# NCK interacting protein with SH3 domain (Nckipsd), Rattus norvegicus

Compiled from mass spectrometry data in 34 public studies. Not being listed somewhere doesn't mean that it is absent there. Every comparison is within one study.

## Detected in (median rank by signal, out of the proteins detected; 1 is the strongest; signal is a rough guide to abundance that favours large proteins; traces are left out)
• nucleus accumbens [no. 690 of 5900 (2 studies, 370 to 1000)]
• Sertoli cells [no. 880 of 4400 (1 study)]
• spinal cord [no. 1100 of 6700 (2 studies, 830 to 1400)]
• cerebellar white matter [no. 970 of 4900 (1 study)]
• brain [no. 940 of 3300 (5 studies, 730 to 1900)]
• spinal dorsal horn [no. 720 of 1700 (1 study)]
• medial amygdala [no. 1200 of 4500 (1 study)]
• hippocampus [no. 1300 of 4400 (9 studies, middle half 1300 to 1600)]
• visual cortex [no. 880 of 1900 (1 study)]
• neocortex [no. 1100 of 3300 (1 study)]
• cerebellum molecular layer [no. 1400 of 5100 (1 study)]
• medial prefrontal cortex [no. 1400 of 4500 (1 study)]
• spermatids [no. 1500 of 4200 (1 study)]
• trigeminal ganglion [no. 1700 of 4800 (1 study)]
• spermatocytes [no. 1800 of 4300 (1 study)]
• frontal cortex [no. 2100 of 5800 (2 studies, 1400 to 2800)]
• testis [no. 2500 of 5600 (1 study)]
• oligodendrocyte precursor cells [no. 2000 of 3400 (1 study)]
• cerebral cortex [no. 2300 of 3900 (1 study)]
• neurointermediate lobe of pituitary [no. 3700 of 7400 (2 studies, 3300 to 4000)]
• heart [no. 4300 of 6700 (1 study)]
• cultured neuronal cells [no. 4300 of 6300 (1 study)]

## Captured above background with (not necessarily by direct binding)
• immunoprecipitates from cultured rat cardiomyocytes | vinculin pull-down vs IgG control | quantified only in Vinculin IP (n=3)

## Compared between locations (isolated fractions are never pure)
• Rattus norvegicus | brain vs liver | quantified only in brain (n=3)
• Rattus norvegicus INS-1E cells | nucleus vs total lysate | 3.4-fold higher (n=3)
• Rattus norvegicus | testis vs kidney | 4.2-fold higher (n=4)